# PG 14:0_16:0

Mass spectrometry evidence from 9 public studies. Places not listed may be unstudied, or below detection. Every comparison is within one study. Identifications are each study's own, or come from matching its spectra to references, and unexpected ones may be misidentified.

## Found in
• A549 cells (Homo sapiens)	1 study
• A549 cells (Homo sapiens with Rickettsia parkeri)	1 study
• skeletal muscle (Mus musculus)	1 study
• testis (Mus musculus)	1 study
• lung airways (Mus musculus)	1 study
• lung (Mus musculus)	1 study
• lung (Mus musculus with Mycobacterium tuberculosis)	1 study
• cultured cells (Mycoplasma mycoides)	1 study
• spleen (Myotis lucifugus)	1 study
• spleen (Myotis lucifugus with Pseudogymnoascus destructans)	1 study
• white adipose tissue (Myotis lucifugus)	1 study

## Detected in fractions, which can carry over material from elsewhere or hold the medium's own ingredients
• skeletal muscle, mitochondria (Mus musculus)	1 study

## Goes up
• lauric acid-rich diet vs normal chow, both with vehicle, in plasma of female mice with experimental autoimmune encephalomyelitis: 11x (n=9)
• 12 weeks after Mycobacterium tuberculosis infection vs uninfected, in lung of adult female BALB/c mice: 1.5x (n=5)